**Uncharacterized protein (PARVB) in Gallus gallus [E1C891]**

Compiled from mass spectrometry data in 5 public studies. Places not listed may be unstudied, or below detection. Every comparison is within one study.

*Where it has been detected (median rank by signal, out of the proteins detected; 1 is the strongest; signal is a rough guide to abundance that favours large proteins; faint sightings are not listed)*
embryonic fibroblasts	no. 800 of 2300 (1 study)
chondrogenic micromass culture	no. 2000 of 5900 (1 study)
midbrain	no. 3600 of 5800 (1 study)
brain	no. 4200 of 6300 (1 study)

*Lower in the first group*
chondrogenic micromass cultures from chicken embryonic limb bud chondroprogenitor cells | day 15 vs day 1 of chondrogenic culture | 2.1x (n=3)

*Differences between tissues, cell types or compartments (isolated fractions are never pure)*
Gallus gallus embryo cells | migrasomes (collagen) vs cell body | 1.3x higher (n=3)